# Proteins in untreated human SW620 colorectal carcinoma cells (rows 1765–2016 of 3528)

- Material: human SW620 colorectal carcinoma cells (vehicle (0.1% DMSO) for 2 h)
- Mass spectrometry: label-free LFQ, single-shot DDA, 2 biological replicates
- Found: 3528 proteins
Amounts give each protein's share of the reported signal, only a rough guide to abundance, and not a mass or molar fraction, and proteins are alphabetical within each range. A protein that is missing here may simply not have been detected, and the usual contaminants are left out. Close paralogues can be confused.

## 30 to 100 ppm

- AAAS
- ABCD3
- ABI1
- ACADSB
- ACOX1
- ACSL3
- ADRM1
- AGK
- AKR1C1
- ANAPC7
- ANKFY1
- ANLN
- AP3D1
- APMAP
- APOO
- ARF5
- ARFGAP1
- ARHGEF7
- ARPC5L
- ARRB1
- ATP6V1C1
- BUD31
- C2CD5
- CARM1
- CASP3
- CCDC47
- CCS
- CD109
- CD2BP2
- CFAP20
- CHAF1B
- CHCHD4
- CISD1
- CLASP1
- CLASP2
- CLIC4
- CLPB
- CLPP
- CNP
- COA4
- COPS7B
- CORO7
- CPPED1
- CPSF1
- CPSF2
- CPSF3
- CRNKL1
- CSTF3
- CUL3
- CWC15
- DAP3
- DCAF1
- DCAF13
- DCAF7
- DDX10
- DDX20
- DDX24
- DHX36
- DIABLO
- DIDO1
- DLG1
- DNAJA3
- DNPEP
- DNTTIP2
- DPEP1
- DPF2
- DRAP1
- DRG2
- EIPR1
- ENO2
- EPHX1
- EPS8
- EPS8L3
- ETNK1
- EXOSC10
- EXOSC2
- EXOSC3
- EXOSC4
- EXOSC6
- EXOSC9
- F11R
- FAF1
- FAHD2A
- FAM98A
- FANCI
- FLOT2
- FXR2
- GAK
- GATAD2B
- GDI1
- GEMIN4
- GLRX5
- GSK3B
- GTF3C4
- GYG1
- HDAC4
- HINT2
- HMGN3
- HSPA14
- HTATIP2
- IDI1
- IGF2R
- IPO8
- KGD4
- KIF4A/KIF4B
- KIFBP
- KRAS
- LAMTOR1
- LARP4
- LSM12
- LSM8
- LSR
- LSS
- MACROH2A2
- MAK16
- MESD
- MME
- MRPL14
- MRPL16
- MRPL38
- MRPL39
- MRPL4
- MRPL43
- MRPL46
- MRPL49
- MRPS30
- MRPS35
- MYO18A
- NAPG
- NDUFA9
- NDUFB10
- NDUFS2
- NDUFS3
- NDUFS6
- NELFE
- NFU1
- NOC4L
- NOL11
- NSA2
- NSUN5
- NT5C
- NTMT1
- NUCB2
- NUDCD1
- NUP188
- NUP54
- NXF1
- OCIAD2
- OGFOD1
- OXSR1
- P4HA1
- PAF1
- PAPOLA
- PARVA
- PAWR
- PCID2
- PCLAF
- PCM1
- PDCD4
- PGRMC1
- PITHD1
- PITPNA
- PM20D2
- POLA1
- POLA2
- POLE3
- POLR1A
- POLR1D
- POLR2L
- PPIL3
- PPL
- PPM1B
- PPM1H
- PPP1CC
- PPP1R14B
- PPP1R2/PPP1R2B
- PPP2R5D
- PRKCA
- PRKRA
- PRP4K
- PRPF31
- PRRC1
- PSMG1
- PTRHD1
- PUS1
- PWP1
- PWP2
- RAB35
- RAD23A
- RALB
- RAP1GDS1
- RBM28
- RELA
- REPIN1
- RFC3
- RHEB
- RIC8A
- RIDA
- RIOX2
- RNASEH2A
- RPF2
- RPL7L1
- RRP1
- SAP18
- SAP30BP
- SCAF11
- SCAF4
- SCAMP3
- SEPHS1
- SHPK
- SLC16A3
- SLC25A22
- SLC4A1AP
- SLK
- SLTM
- SMARCD1
- SMARCD2
- STK39
- SUMF2
- SZRD1
- TATDN1
- TBCD
- TESC
- THOC3
- TIA1
- TIMELESS
- TIPRL
- TMED2
- TNIK
- TOMM20
- TRIM33
- TRIR
- TSC22D1
- TXN2
- UBE3A
- UBL5
- UBLCP1
- UBQLN2
- UQCRQ
- UTP14A
- UTP18
- VAPB
- WDR3
- WDR75
- XPOT
- YARS2
- YKT6
- YTHDF3
- ZC3H11A
- ZC3H4
- ZC3HAV1L
- ZFPL1